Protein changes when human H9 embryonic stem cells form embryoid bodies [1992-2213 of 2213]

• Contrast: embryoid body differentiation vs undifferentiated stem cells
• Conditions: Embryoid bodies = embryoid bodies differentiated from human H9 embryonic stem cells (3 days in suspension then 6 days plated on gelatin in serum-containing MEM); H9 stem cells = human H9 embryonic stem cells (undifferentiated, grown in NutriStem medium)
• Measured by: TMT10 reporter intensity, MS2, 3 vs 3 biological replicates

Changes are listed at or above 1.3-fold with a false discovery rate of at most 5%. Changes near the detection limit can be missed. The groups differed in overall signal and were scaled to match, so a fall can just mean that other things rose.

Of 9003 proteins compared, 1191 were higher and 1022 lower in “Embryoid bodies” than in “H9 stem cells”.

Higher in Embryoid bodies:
• FOXO3 Forkhead box protein O3  1.4×
• ADARB1 Double-stranded RNA-specific editase 1  1.4×
• TDRD7 Tudor domain-containing protein 7  1.4×
• MAP1B Microtubule-associated protein 1B  1.4×
• FOXJ2 Forkhead box protein J2  1.3×
• GSDME Gasdermin-E  1.3×
• CLYBL Citramalyl-CoA lyase, mitochondrial  1.3×
• STK4 Serine/threonine-protein kinase 4  1.3×
• CENPC Centromere protein C  1.3×
• ALS2 Alsin  1.3×
• GLB1 Beta-galactosidase  1.3×
• CORO1C Coronin-1C  1.3×
• FAHD2B Oxaloacetate tautomerase FAHD2B, mitochondrial  1.3×
• PYGL Glycogen phosphorylase, liver form  1.3×
• SENP8 Sentrin-specific protease 8  1.3×
• PGLS 6-phosphogluconolactonase  1.3×
• COLGALT2 Procollagen galactosyltransferase 2  1.3×
• HADH Hydroxyacyl-coenzyme A dehydrogenase, mitochondrial  1.3×
• ATAT1 Alpha-tubulin N-acetyltransferase 1  1.3×
• KIF16B Kinesin-like protein KIF16B  1.3×
• BORCS8 BLOC-1-related complex subunit 8  1.3×
• KAT6A Histone acetyltransferase KAT6A  1.3×
• FZD3 Frizzled-3  1.3×
• OPHN1 Oligophrenin-1  1.3×
• PKIG cAMP-dependent protein kinase inhibitor gamma  1.3×
• STARD10 START domain-containing protein 10  1.3×
• TRMT11 tRNA (guanine(10)-N(2))-methyltransferase TRMT11  1.3×
• CCND1 G1/S-specific cyclin-D1  1.3×
• RPS6KA2 Ribosomal protein S6 kinase alpha-2  1.3×
• PPM1F Protein phosphatase 1F  1.3×
• HMBOX1 Homeobox-containing protein 1  1.3×
• CEP68 Centrosomal protein of 68 kDa  1.3×
• LANCL1 Glutathione S-transferase LANCL1  1.3×
• WNT5B Protein Wnt-5b  1.3×
• PUDP Pseudouridine-5'-phosphatase  1.3×
• PARP16 Protein mono-ADP-ribosyltransferase PARP16  1.3×
• PWWP3A PWWP domain-containing DNA repair factor 3A  1.3×
• NECTIN2 Nectin-2  1.3×
• ITGB1 Integrin beta-1  1.3×
• PHAF1 Phagosome assembly factor 1  1.3×
• EIPR1 EARP and GARP complex-interacting protein 1  1.3×
• COMMD4 COMM domain-containing protein 4  1.3×
• NIT2 Omega-amidase NIT2  1.3×
• LMCD1 LIM and cysteine-rich domains protein 1  1.3×
• LIMS2 LIM and senescent cell antigen-like-containing domain protein 2  1.3×
• RSBN1 Lysine-specific demethylase 9  1.3×
• PCIF1 mRNA (2'-O-methyladenosine-N(6)-)-methyltransferase  1.3×
• ANO6 Anoctamin-6  1.3×
• RAB6B Ras-related protein Rab-6B  1.3×
• IFT46 Intraflagellar transport protein 46 homolog  1.3×
• DENND5B DENN domain-containing protein 5B  1.3×
• ABHD10 Palmitoyl-protein thioesterase ABHD10, mitochondrial  1.3×
• CIRBP Cold-inducible RNA-binding protein  1.3×
• MYEF2 Myelin expression factor 2  1.3×
• NEK9 Serine/threonine-protein kinase Nek9  1.3×
• ZFHX3 Zinc finger homeobox protein 3  1.3×
• PSMD9 26S proteasome non-ATPase regulatory subunit 9  1.3×
• DCXR L-xylulose reductase  1.3×
• FBXW2 F-box/WD repeat-containing protein 2  1.3×
• ARID3A AT-rich interactive domain-containing protein 3A  1.3×
• PGM2 Phosphopentomutase  1.3×
• BIN1 Myc box-dependent-interacting protein 1  1.3×
• MYADM Myeloid-associated differentiation marker  1.3×
• EPB41L5 Band 4.1-like protein 5  1.3×
• SCRN2 Secernin-2  1.3×
• CALU Calumenin  1.3×
• PDGFRB Platelet-derived growth factor receptor beta  1.3×
• PRKAR2A cAMP-dependent protein kinase type II-alpha regulatory subunit  1.3×
• SLC27A1 Long-chain fatty acid transport protein 1  1.3×
• TENM4 Teneurin-4  1.3×
• GNPDA2 Glucosamine-6-phosphate deaminase 2  1.3×
• F10 Coagulation factor X  1.3×
• TMEM68 DGAT1/2-independent enzyme synthesizing storage lipids  1.3×
• SIGMAR1 Sigma non-opioid intracellular receptor 1  1.3×
• TKFC Triokinase/FMN cyclase  1.3×
• ZNF316 Zinc finger protein 316  1.3×
• HEMK2 Methyltransferase HEMK2  1.3×
• NEIL2 Endonuclease 8-like 2  1.3×
• DGKA Diacylglycerol kinase alpha  1.3×
• SNX8 Sorting nexin-8  1.3×
• TPM4 Tropomyosin alpha-4 chain  1.3×
• ANP32A Acidic leucine-rich nuclear phosphoprotein 32 family member A  1.3×
• FAM200C Protein FAM200C  1.3×
• CHAMP1 Chromosome alignment-maintaining phosphoprotein 1  1.3×
• MAN2C1 Alpha-mannosidase 2C1  1.3×
• FLNB Filamin-B  1.3×
• HAAO 3-hydroxyanthranilate 3,4-dioxygenase  1.3×
• POFUT2 GDP-fucose protein O-fucosyltransferase 2  1.3×
• GDI1 Rab GDP dissociation inhibitor alpha  1.3×
• OSBPL3 Oxysterol-binding protein-related protein 3  1.3×
• POSTN Periostin  1.3×
• RANBP17 Ran-binding protein 17  1.3×
• GGPS1 Geranylgeranyl pyrophosphate synthase  1.3×
• ULK3 Serine/threonine-protein kinase ULK3  1.3×
• NCOA6 Nuclear receptor coactivator 6  1.3×
• AJUBA LIM domain-containing protein ajuba  1.3×
• VPS36 Vacuolar protein-sorting-associated protein 36  1.3×
• VPS8 Vacuolar protein sorting-associated protein 8 homolog  1.3×
• RAB5B Ras-related protein Rab-5B  1.3×
• PLPP3 Phospholipid phosphatase 3  1.3×
• AK1 Adenylate kinase isoenzyme 1  1.3×
• SMAD2 Mothers against decapentaplegic homolog 2  1.3×
• PFKL ATP-dependent 6-phosphofructokinase, liver type  1.3×
• MYLK Myosin light chain kinase, smooth muscle  1.3×
• HDGF Hepatoma-derived growth factor  1.3×
• CADPS Calcium-dependent secretion activator 1  1.3×
• CTNNB1 Catenin beta-1  1.3×
• RPS6KB2 Ribosomal protein S6 kinase beta-2  1.3×
• CSRP1 Cysteine and glycine-rich protein 1  1.3×
• CTNNBIP1 Beta-catenin-interacting protein 1  1.3×
• IAH1 Isoamyl acetate-hydrolyzing esterase 1 homolog  1.3×
• GPATCH11 G patch domain-containing protein 11  1.3×
• RAB22A Ras-related protein Rab-22A  1.3×
• PLXNB2 Plexin-B2  1.3×
• GALNS N-acetylgalactosamine-6-sulfatase  1.3×
• APPL2 DCC-interacting protein 13-beta  1.3×
• CADPS2 Calcium-dependent secretion activator 2  1.3×
• PKP4 Plakophilin-4  1.3×
• PDLIM7 PDZ and LIM domain protein 7  1.3×
• SLC37A4 Glucose-6-phosphate exchanger SLC37A4  1.3×
• GAB1 GRB2-associated-binding protein 1  1.3×
• BAG3 BAG family molecular chaperone regulator 3  1.3×
• TLN2 Talin-2  1.3×
• TMED4 Transmembrane emp24 domain-containing protein 4  1.3×
• CFDP1 Craniofacial development protein 1  1.3×
• TLE3 Transducin-like enhancer protein 3  1.3×
• DAP Death-associated protein 1  1.3×
• FAM91A1 Protein FAM91A1  1.3×
• PTPRA Receptor-type tyrosine-protein phosphatase alpha  1.3×
• ADSS1 Adenylosuccinate synthetase isozyme 1  1.3×
• DCK Deoxycytidine kinase  1.3×
• WASF1 Actin-binding protein WASF1  1.3×
• IGFBP2 Insulin-like growth factor-binding protein 2  1.3×
• ROCK2 Rho-associated protein kinase 2  1.3×
• TES Testin  1.3×
• CBX1 Chromobox protein homolog 1  1.3×
• NSD2 Histone-lysine N-methyltransferase NSD2  1.3×
• POGLUT3 Protein O-glucosyltransferase 3  1.3×
• SLC25A20 Mitochondrial carnitine/acylcarnitine carrier protein  1.3×
• RGN Regucalcin  1.3×
• TMCO3 Transmembrane and coiled-coil domain-containing protein 3  1.3×
• MAP3K20 Mitogen-activated protein kinase kinase kinase 20  1.3×
• CP Ceruloplasmin  1.3×
• SEMA5A Semaphorin-5A  1.3×
• MYH14 Myosin-14  1.3×
• GLCCI1 Glucocorticoid-induced transcript 1 protein  1.3×
• ITPKC Inositol-trisphosphate 3-kinase C  1.3×
• AFAP1L2 Actin filament-associated protein 1-like 2  1.3×
• RAB11FIP2 Rab11 family-interacting protein 2  1.3×
• KIT Mast/stem cell growth factor receptor Kit  1.3×
• HOMER3 Homer protein homolog 3  1.3×
• DNAJB9 DnaJ homolog subfamily B member 9  1.3×
• TMEM109 Voltage-gated monoatomic cation channel TMEM109  1.3×
• ZFP36L1 mRNA decay activator protein ZFP36L1  1.3×
• STMN1 Stathmin  1.3×
• NACC2 Nucleus accumbens-associated protein 2  1.3×
• S100A10 Protein S100-A10  1.3×
• LYRM7 Complex III assembly factor LYRM7  1.3×
• SLIT3 Slit homolog 3 protein  1.3×
• CLN3 Battenin  1.3×
• PRKAA1 5'-AMP-activated protein kinase catalytic subunit alpha-1  1.3×
• FCSK L-fucose kinase  1.3×
• RSRC1 Serine/Arginine-related protein 53  1.3×
• KIFAP3 Kinesin-associated protein 3  1.3×
• HSPA13 Heat shock 70 kDa protein 13  1.3×
• CYP26A1 Cytochrome P450 26A1  1.3×
• ENPP2 Autotaxin  1.3×
• CRTC3 CREB-regulated transcription coactivator 3  1.3×
• BAD Bcl2-associated agonist of cell death  1.3×
• ANKRD44 Serine/threonine-protein phosphatase 6 regulatory ankyrin repeat subunit B  1.3×
• UBA2 SUMO-activating enzyme subunit 2  1.3×
• CHCHD2/CHCHD2P9 Coiled-coil-helix-coiled-coil-helix domain-containing protein 2  1.3×
• SOX4 Transcription factor SOX-4  1.3×
• UBE3B Ubiquitin-protein ligase E3B  1.3×
• AKR1C1 Aldo-keto reductase family 1 member C1  1.3×
• BCAR3 Breast cancer anti-estrogen resistance protein 3  1.3×
• DGUOK Deoxyguanosine kinase, mitochondrial  1.3×
• MGLL Monoglyceride lipase  1.3×
• SLC23A2 Solute carrier family 23 member 2  1.3×
• UBA1 Ubiquitin-like modifier-activating enzyme 1  1.3×
• NEDD4 E3 ubiquitin-protein ligase NEDD4  1.3×
• NR6A1 Nuclear receptor subfamily 6 group A member 1  1.3×
• ALG9 Alpha-1,2-mannosyltransferase ALG9  1.3×
• DLGAP4 Disks large-associated protein 4  1.3×
• LDAH Lipid droplet-associated hydrolase  1.3×
• CENPM Centromere protein M  1.3×
• SCRN1 Secernin-1  1.3×
• RALGAPA1 Ral GTPase-activating protein subunit alpha-1  1.3×
• MEAK7 MTOR-associated protein MEAK7  1.3×
• TBC1D9B TBC1 domain family member 9B  1.3×
• ARHGAP24 Rho GTPase-activating protein 24  1.3×
• VAMP2 Vesicle-associated membrane protein 2  1.3×
• MOB3B MOB kinase activator 3B  1.3×
• RLF Zinc finger protein Rlf  1.3×
• GNAZ Guanine nucleotide-binding protein G(z) subunit alpha  1.3×

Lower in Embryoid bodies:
• SKIL Ski-like protein  1.3×
• RPS2 Small ribosomal subunit protein uS5  1.3×
• GEMIN4 Gem-associated protein 4  1.3×
• SPTLC2 Serine palmitoyltransferase 2  1.3×
• AFG1L AFG1-like ATPase  1.3×
• PIAS4 E3 SUMO-protein ligase PIAS4  1.3×
• POLR1G DNA-directed RNA polymerase I subunit RPA34  1.3×
• UTP14A U3 small nucleolar RNA-associated protein 14 homolog A  1.3×
• RPS11 Small ribosomal subunit protein uS17  1.3×
• METTL13 eEF1A lysine and N-terminal methyltransferase  1.3×
• AACS Acetoacetyl-CoA synthetase  1.3×
• DPH1 2-(3-amino-3-carboxypropyl)histidine synthase subunit 1  1.3×
• ATXN2L Ataxin-2-like protein  1.3×
• MTRR Methionine synthase reductase  1.3×
• TBC1D2B TBC1 domain family member 2B  1.3×
• CDC42EP2 Cdc42 effector protein 2  1.3×
• SLC30A1 Proton-coupled zinc antiporter SLC30A1  1.3×
• NFU1 NFU1 iron-sulfur cluster scaffold homolog, mitochondrial  1.3×
• RPL23A Large ribosomal subunit protein uL23  1.3×
• RPL24 Large ribosomal subunit protein eL24  1.3×
• TLK1 Serine/threonine-protein kinase tousled-like 1  1.3×
• TRMU Mitochondrial tRNA-specific 2-thiouridylase 1  1.3×
• CAPN6 Calpain-6  1.3×
• CHRNA5 Neuronal acetylcholine receptor subunit alpha-5  1.3×
• GRAMD1A Protein Aster-A  1.3×
• MRPS17 Small ribosomal subunit protein uS17m  1.3×
• FADD FAS-associated death domain protein  1.3×